Polar metabolites in mouse OT-1 T cells with CD8-specific ATF4 transgene activation versus no-Cre controls

Splenic OT-1 T cells were activated in culture with CD3/CD28 beads. Cells from mice carrying both a Cre-dependent ATF4 transgene and the CD8-specific E8I-Cre driver, which switches the transgene on, were compared with cells from mice carrying the transgene without Cre. ATF4 is the effector transcription factor of the integrated stress response and induces genes for serine, asparagine and glutathione synthesis and for amino acid transport. Its activity is usually viewed as adaptive, but this study reports that chronic ATF4 activity drives hyperactive mitochondrial metabolism that promotes T cell exhaustion, mitochondrial defects and apoptosis. Polar metabolites were measured by HILIC LC-MS/MS.

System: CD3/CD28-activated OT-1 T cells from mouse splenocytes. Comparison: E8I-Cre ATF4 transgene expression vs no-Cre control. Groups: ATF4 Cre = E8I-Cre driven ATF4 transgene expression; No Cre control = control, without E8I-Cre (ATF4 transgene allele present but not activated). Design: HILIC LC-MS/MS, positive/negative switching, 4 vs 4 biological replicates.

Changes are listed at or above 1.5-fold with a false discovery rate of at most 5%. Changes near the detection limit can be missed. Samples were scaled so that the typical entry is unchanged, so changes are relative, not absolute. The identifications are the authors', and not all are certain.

Of 174 compounds compared, 31 were higher and 7 lower in “ATF4 Cre” than in “No Cre control”.

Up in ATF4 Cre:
name	fold change	same direction in
SAICAR	30×	4/4
3-Phosphohydroxypyruvic acid	6.6×	4/4
Glutamine	5.2×	4/4
Argininosuccinic acid	4.9×	4/4
2-Oxoglutaric acid	3.3×	4/4
Itaconic acid	3.2×	4/4
Alanine	2.6×	4/4
Hydroxy-1-pyrroline-5-carboxylic acid	2.5×	4/4
gamma-Glutamylcysteine	2.4×	4/4
Xanthine	2.4×	4/4
Phosphocholine	2.3×	4/4
Serine	2.2×	4/4
Serotonin	2.2×	4/4
2-Hydroxyglutaric acid	2×	4/4
Glutamic acid or N-Methylaspartic acid	1.9×	4/4
AICAR	1.9×	4/4
Aspartic acid	1.9×	4/4
Glutathione	1.7×	4/4
Pantothenic acid	1.7×	4/4
Succinic acid	1.7×	4/4
Allantoin	1.7×	4/4
dCTP	1.7×	4/4
Acrylic acid	1.6×	4/4
cGAMP	1.6×	4/4
UDP-galactose or UDP-glucose	1.6×	4/4
Hydroxyproline or 5-Aminolevulinic acid	1.6×	4/4
Histamine	1.6×	4/4
Dimethylglycine	1.6×	4/4
Homoserine or Threonine or Allothreonine	1.5×	4/4
Glycine	1.5×	4/4
Hydroxyphenyllactic acid or Homovanillic acid	1.5×	4/4

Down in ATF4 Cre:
compound	fold change	same direction in
Oxaloacetic acid	6.1×	4/4
Acetyl-CoA	4.9×	4/4
N-Carbamoylaspartic acid	4.5×	4/4
Dihydroorotic acid	4.4×	4/4
FAD	2.7×	4/4
Maleic acid	2.7×	4/4
Putrescine	2.4×	4/4

The serine synthesis intermediate 3-phosphohydroxypyruvic acid rises together with serine, gamma-glutamylcysteine and glutathione, in line with known ATF4 target pathways. 2-Oxoglutaric acid, succinic acid and 2-hydroxyglutaric acid are also higher. The purine synthesis intermediates SAICAR and AICAR go up while the pyrimidine intermediates N-carbamoylaspartic acid and dihydroorotic acid go down. Both groups are bead-activated splenic T cells in culture, not cells taken from tumours.